## Srek1 Splicing regulatory glutamine/lysine-rich protein 1 in Mus musculus

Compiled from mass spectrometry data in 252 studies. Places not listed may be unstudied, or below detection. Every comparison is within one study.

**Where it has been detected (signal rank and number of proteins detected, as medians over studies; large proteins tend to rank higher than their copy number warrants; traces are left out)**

* KP-1 cells — rank 790 of 3600 (1 study)
* KPK cells — rank 1100 of 3700 (1 study)
* ML-1 cells — rank 1500 of 7000 (1 study)
* embryo head — rank 1600 of 7400 (1 study)
* pre-B cells — rank 1200 of 3000 (2 studies, 1200 to 1300)
* E0771 cells — rank 1800 of 6000 (1 study)
* cancer-associated fibroblasts — rank 1900 of 5500 (1 study)
* embryonic cerebral cortex — rank 2000 of 6200 (2 studies, 1300 to 2700)
* activated splenocytes — rank 1800 of 5000 (1 study)
* blastocyst — rank 1900 of 5200 (2 studies, 1700 to 2200)
* CD4+ T cells — rank 2300 of 7100 (7 studies, 2000 to 4700)
* B cells — rank 2200 of 6000 (3 studies, 1500 to 3500)
* colon epithelium (Mus musculus with Citrobacter rodentium) — rank 2200 of 6300 (1 study)
* lung fibroblasts — rank 2500 of 7100 (1 study)
* blood progenitor cells — rank 2700 of 8300 (1 study)
* Th17 cells — rank 2300 of 6000 (1 study)
* Th2 cells — rank 2600 of 7200 (1 study)
* LLC cells — rank 2200 of 5500 (1 study)
* muscle stem cells — rank 2500 of 6900 (1 study)
* cardiac outflow tract — rank 2400 of 6200 (1 study)
* GT1-7 cells — rank 2000 of 4200 (1 study)
* neuroblastoma tumor — rank 2900 of 8200 (2 studies, 2100 to 3600)
* IMG microglial cells — rank 2800 of 7700 (2 studies, 2400 to 3200)
* pluripotent stem cells — rank 2700 of 7000 (1 study)
* LM3 cells — rank 2400 of 5800 (1 study)
* NIH-3T3 cells — rank 2700 of 6800 (3 studies, 2500 to 3100)
* hematopoietic progenitor cells — rank 2700 of 6600 (1 study)
* C2C12 cells — rank 2800 of 7200 (1 study)
* splenic red pulp macrophages — rank 2700 of 6400 (1 study)
* microglia — rank 2600 of 6000 (7 studies, 1800 to 4000)
* pancreatic cancer organoids — rank 2400 of 5100 (1 study)
* T cells — rank 2800 of 6800 (2 studies, 2700 to 2900)
* MH22a cells — rank 2800 of 6300 (1 study)
* activated B cells — rank 3100 of 7800 (2 studies, 3000 to 3200)
* lymph node T cells — rank 2900 of 7000 (1 study)
* ovary — rank 2900 of 6900 (2 studies, 1200 to 4600)
* neural stem cells — rank 2800 of 6200 (2 studies, 2300 to 3300)
* CD8+ T cells — rank 2900 of 6800 (9 studies, middle half 2400 to 3500)
* CGR8 cells — rank 2800 of 6000 (1 study)
* preCFU-E bone marrow progenitors — rank 2400 of 4400 (1 study)
* spinal cord neural stem cells — rank 2700 of 5400 (1 study)
* RAW264.7 cells — rank 2600 of 5100 (4 studies, 1700 to 3700)
* bone marrow-derived macrophages — rank 3000 of 6400 (4 studies, 1300 to 3200)
* cytotoxic T cells — rank 3000 of 6600 (5 studies, 2100 to 3400)
* iKras PDAC cells — rank 2700 of 5100 (1 study)
* preMegE bone marrow progenitors — rank 2400 of 4200 (1 study)
* Ba/F3 cells — rank 2700 of 5300 (2 studies, 2700 to 2800)
* dentate gyrus granule cell layer — rank 2300 of 3700 (1 study)
* BV-2 cells — rank 3000 of 6200 (3 studies, 1800 to 3700)
* astrocytes — rank 3100 of 6800 (2 studies, 2500 to 3800)
* embryonic stem cells — rank 2800 of 5300 (20 studies, middle half 2600 to 3100)
* fibroblasts — rank 3100 of 6400 (2 studies, 2300 to 3900)
* naive CD8+ T cells — rank 2700 of 4700 (2 studies, 2600 to 2800)
* B16 cells — rank 3000 of 5600 (1 study)
* primary myoblasts — rank 2800 of 5000 (2 studies)
* fetal liver HSPCs — rank 2400 of 3800 (1 study)
* colon epithelial cells — rank 3000 of 5800 (4 studies, 2800 to 3200)
* Hepa 1-6 cells — rank 3500 of 7800 (1 study)
* pancreatic cancer cells — rank 3400 of 7100 (1 study)
* mini-oocytes — rank 3100 of 6000 (1 study)
* embryonic fibroblasts — rank 3300 of 6600 (16 studies, middle half 2800 to 3700)
* blood myeloid cells — rank 3200 of 6000 (1 study)
* bEnd.3 cells — rank 3000 of 5300 (2 studies)
* retina — rank 2900 of 4800 (7 studies, 2100 to 4200)
* spinal cord macrophages — rank 3900 of 8400 (1 study)
* gastruloids — rank 2800 of 4400 (1 study)
* B16-F10 cells — rank 3700 of 7400 (1 study)
* late 2-cell embryo — rank 3100 of 5200 (2 studies, 3000 to 3200)
* bone marrow monocytes — rank 2800 of 4200 (1 study)
* AML cells — rank 3200 of 5600 (1 study)
* spleen B cells — rank 3400 of 5900 (2 studies, 3000 to 3800)
* small cell lung cancer cells — rank 3400 of 5700 (1 study)
* AML12 cells — rank 3300 of 5600 (2 studies, 2400 to 4200)
* hematopoietic stem cells — rank 3200 of 5100 (2 studies, 890 to 5400)
* cortical neurons — rank 3300 of 5500 (5 studies, 3100 to 3500)
* hepatoma cells — rank 4100 of 8600 (1 study)
* MII oocytes — rank 3200 of 5200 (2 studies, 3000 to 3500)
* neural retina — rank 3500 of 6200 (2 studies, 3100 to 4000)
* liver sinusoidal endothelial cells — rank 3600 of 6500 (1 study)
* Hoxb8 progenitor cells — rank 3100 of 4800 (1 study)
* intestinal epithelial cells — rank 3800 of 7300 (1 study)
* cerebral cortex — rank 3800 of 7000 (3 studies, 3500 to 4800)
* spleen — rank 4000 of 7800 (6 studies, 3400 to 5000)
* hepatocytes — rank 3700 of 6600 (3 studies, 2200 to 4700)
* lung tumor — rank 3200 of 5000 (2 studies, 2800 to 3600)
* cortical neurons (Mus musculus with West Nile virus) — rank 3100 of 4800 (1 study)
* Neuro-2a cells — rank 3800 of 7200 (2 studies, 3700 to 4000)
* late 1-cell embryo — rank 3300 of 5200 (2 studies, 3100 to 3400)
* hippocampus — rank 3900 of 7500 (2 studies, 2900 to 5000)
* somites — rank 4000 of 7500 (1 study)
* immortalized macrophages — rank 3200 of 4900 (1 study)
* anterior presomitic mesoderm — rank 4000 of 7500 (1 study)
* cerebellum — rank 3700 of 6300 (4 studies, 2100 to 4000)
* NSC-34 cells — rank 3700 of 6300 (1 study)
* MutuDC cells — rank 3700 of 6400 (1 study)
* peritoneal macrophages — rank 3900 of 6800 (1 study)
* N9 microglia — rank 3700 of 6300 (1 study)
* spinal cord stem cell cultures — rank 3300 of 4900 (1 study)
* posterior presomitic mesoderm — rank 4000 of 7400 (1 study)
* MEF cells — rank 3400 of 5100 (1 study)
* mIMCD3 cells — rank 3500 of 5500 (1 study)
* liver — rank 3800 of 6500 (15 studies, middle half 3000 to 4700)
* lung — rank 4300 of 8200 (4 studies, 4100 to 6000)
* BMA3.1A7 cells — rank 3500 of 5500 (1 study)
* lung adenocarcinoma cells — rank 3600 of 5500 (1 study)
* pancreatic islets — rank 4500 of 8400 (3 studies, 4100 to 5500)
* dorsal root ganglion — rank 4600 of 8800 (2 studies, 3900 to 5400)
* cortical astrocytes — rank 4000 of 6500 (1 study)
* round spermatids — rank 4200 of 7000 (1 study)
* neocortex — rank 3600 of 5100 (1 study)
* immortalized bone marrow-derived macrophages — rank 3700 of 5600 (2 studies, 3300 to 4200)
* gonadal white adipocytes — rank 4400 of 7600 (1 study)
* head — rank 3900 of 5800 (1 study)
* brain — rank 4500 of 7600 (9 studies, middle half 4000 to 5300)
* intestine — rank 4600 of 7600 (3 studies, 3000 to 4700)
* colon — rank 5100 of 9400 (2 studies, 4100 to 6100)
* stomach — rank 4700 of 8000 (2 studies, 4000 to 5400)
* cultured microglia — rank 4400 of 7000 (1 study)
* spermatogonia — rank 4600 of 7300 (1 study)
* brain endothelial cells — rank 4700 of 7200 (1 study)
* large intestine — rank 4700 of 7300 (1 study)
* thalamus — rank 5200 of 8800 (1 study)
* kidney — rank 5000 of 8200 (3 studies, 1900 to 6000)
* striatum — rank 5000 of 7800 (1 study)
* MIN6 cells — rank 5200 of 8300 (1 study)
* hippocampal neurons — rank 5200 of 8000 (1 study)
* primary neurons — rank 5700 of 9200 (1 study)
* testis — rank 5800 of 8400 (1 study)

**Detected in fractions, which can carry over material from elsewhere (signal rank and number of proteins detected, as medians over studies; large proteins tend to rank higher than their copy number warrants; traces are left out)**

* liver, pericentric heterochromatin — rank 360 of 2100 (1 study)
* liver, nucleus — rank 470 of 2800 (1 study)
* brain, nucleus — rank 700 of 3100 (1 study)
* brain, pericentric heterochromatin — rank 710 of 2800 (1 study)
* embryonic stem cells, nucleus — rank 990 of 5400 (2 studies, 780 to 1200)
* embryonic stem cells, chromatin — rank 760 of 2900 (3 studies, 270 to 850)
* C2C12 cells, nucleus — rank 1400 of 5800 (1 study)
* pluripotent stem cells, chromatin — rank 1500 of 5600 (1 study)
* bone marrow, membranes — rank 2300 of 8500 (1 study)

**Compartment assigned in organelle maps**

* nucleus, non-chromatin — E14TG2a cells

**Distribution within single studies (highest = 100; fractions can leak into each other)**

* blastocyst 100, 8-cell embryo 49, morula 46, MII oocytes 35, down to late 1-cell embryo 29
* liver pericentric heterochromatin 100, liver nucleus 59, brain nucleus 39, brain pericentric heterochromatin 27
* microglia 100, BV-2 cells 69, cultured microglia 17
* cerebellum 100, hippocampus 68, cerebral cortex 48
* fractions of neural stem cells: nucleus 100, whole 17, cytosol 8

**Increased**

* leukemia with heterozygous mutant IL7R vs control pro/pre-B cells, in sorted CD45-intermediate B220-intermediate IgM-negative pro- and pre-B cell precursors from bone marrow of mice: 2.2× (n=3)
* leukemia with homozygous mutant IL7R vs control pro/pre-B cells, in sorted CD45-intermediate B220-intermediate IgM-negative pro- and pre-B cell precursors from bone marrow of mice: 2.3× (n=3)
* Hpb infection (day 14) vs naive, in control mice, in duodenum of adult MCPT5WT x ST2f/f littermate control mice: 3.6× (n=4)
* LPS (24 h) vs untreated, in MARCKS knockout cells, in immortalized mouse macrophages with CRISPR MARCKS knockout: 2.3× (n=3)
* wild-type Citrobacter rodentium infection vs uninfected, in intestinal epithelial cells isolated from the colon of mice: 1.3× (n=2)
* osmotic stress (sucrose 450 mosm/L, 24 h) vs control medium, both Bpgm knockdown, in mouse embryonic fibroblast (MEF) cells: 2.3× (n=5)
* 4F mini-oocytes (day 21) vs in vivo fully grown oocytes, in oocyte-like cells (mini-oocytes) induced in culture from mouse embryonic stem cells vs fully grown oocytes collected from ovaries of mice: 4.2× (n=3)
* 8F mini-oocytes (day 21) vs in vivo fully grown oocytes, in oocyte-like cells (mini-oocytes) induced in culture from mouse embryonic stem cells vs fully grown oocytes collected from ovaries of mice: 3.8× (n=3)
* valinomycin vs vehicle, in mouse NIH-3T3 fibroblasts: quantified only in Valinomycin (n=3)
* Erk1 R84H vs wild-type Erk1, day 3, in NIH3T3 mouse fibroblast stable clones expressing human Erk1: 2.1× (n=3)

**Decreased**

* activated vs naive, in primary B cells from mouse lymph nodes: 2.6× (n=3)
* Compound 27 Elovl1 inhibitor (7 days) vs vehicle, in membrane fraction of bone marrow cells from INR leukemic mice co-cultured with bone marrow endothelial cells: 2.4× (n=3)
* day 3 vs day 0 of reprogramming, CYLD-deficient, in mouse embryonic fibroblasts and early iPSC colonies during reprogramming with Yamanaka factors: 1.7× (n=3)
* 48 h vs 0 h, in mouse embryonic stem cell-derived gastruloids: 1.9× (n=3)
* CDAHFD vs regular chow, in liver of mice: 1.8× (n=6)
* 32 °C vs 37 °C, both in 350 mOsm/l medium, in quiescent primary lung fibroblasts from mice, grown to confluence in culture: 1.3× (n=2)
* IgE and IL-4 vs untreated, in cultured primary mouse mast cells: 1.5× (n=4)
* beta-cell Vps41 knockout vs floxed control, in pancreatic islets of female mice: 2.3× (n=3)
* 24 h 2D culture of primary hepatocytes vs whole liver, in primary hepatocytes isolated from liver of adult male C57BL/6NTac mice and 2D-cultured vs liver of adult male C57BL/6NTac mice: 1.8× (n=8)

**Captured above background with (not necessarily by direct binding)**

* anti-RBM5 mouse antibody pull-down vs no-antibody control, R6/2 model, in brain tissue of wild-type and R6/2 Huntington's disease model mice, co-immunoprecipitation: quantified only in HD RBM5 mouse Ab (n=4)
* Klf2 pull-down vs control pull-down, in nuclear extracts of mouse embryonic stem cells incubated with beads: 2.5× (n=2, technical repeats)
* Mta2-GFP pull-down vs untagged control pull-down, both after Mbd3 deletion, in anti-GFP pull-downs from nuclear extracts of mouse E14 embryonic stem cells: quantified only in Mta2 bait Mbd3 deleted (n=3, technical repeats)
* TRF2 ChIP vs IgG ChIP, in ChIP pull-downs of crosslinked chromatin from mouse R1E embryonic stem cells: quantified only in TRF2 ChIP (n=4)
* TRF2 ChIP vs IgG ChIP, in ChIP pull-downs of crosslinked chromatin from mouse liver: quantified only in TRF2 ChIP (n=4)
* BMAL1 pull-down vs IgG control, ZT7, in chromatin immunoprecipitates from formaldehyde-crosslinked liver of C57BL/6N mice: quantified only in BMAL1 ZT7 (n=4)
* anti-ARGLU1 pull-down vs IgG, both vehicle-treated, in RIME antibody pull-downs from mouse Neuro-2a cells: quantified only in ARGLU1 vehicle (n=2)
* anti-ARGLU1 pull-down vs IgG, both dexamethasone-treated, in RIME antibody pull-downs from mouse Neuro-2a cells: quantified only in ARGLU1 dexamethasone (n=2)

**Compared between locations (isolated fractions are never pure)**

* dorsal spinal cord vs dorsal root ganglia, in Mus musculus: 4.1× lower (n=6)
* lung vs liver, ZT7, in Mus musculus nuclear extract: 2.4× lower (n=3)
* nucleus vs whole cell input, in mouse neural stem cells: 5.9× higher (n=4)
* nucleus vs cytosol, in mouse neural stem cells: 12× higher (n=4)

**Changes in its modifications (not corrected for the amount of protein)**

* S224+S228 phosphorylation (Q8BZX4): TrkC D240A;D242A knock-in vs wild type, in cortex of 4-6 week-old mice: 1.3× lower (n=4)
* S426 phosphorylation (Q8BZX4): pilocarpine-induced status epilepticus vs mock treatment, both 4 h after, diazepam given to both, in hippocampus of adult male C57BL/6N mice: 1.4× higher (n=4)
* S465 and/or T468 phosphorylation (Q8BZX4): MEK inhibitor vs DMSO, in mouse Ba/F3 pro-B cells expressing JAK2 V617F: 2.9× higher (n=4)
* S465 and/or T468 phosphorylation (Q8BZX4): Ybx1 shRNA knockdown vs non-targeting shRNA, in mouse Ba/F3 pro-B cells expressing JAK2 V617F: 2.2× lower (n=4)
* S486 phosphorylation (Q8BZX4): JAK2 V617F vs wild-type JAK2, both untreated, in mouse Ba/F3 pro-B cells expressing JAK2: quantified only in WT untreated (n=4)
* S486 phosphorylation (Q8BZX4): EPO vs untreated, wild-type JAK2, in mouse Ba/F3 pro-B cells expressing JAK2: quantified only in WT untreated (n=4)
* S486 phosphorylation (Q8BZX4): Ybx1 shRNA knockdown vs non-targeting shRNA, in mouse Ba/F3 pro-B cells expressing JAK2 V617F: 2.2× lower (n=4)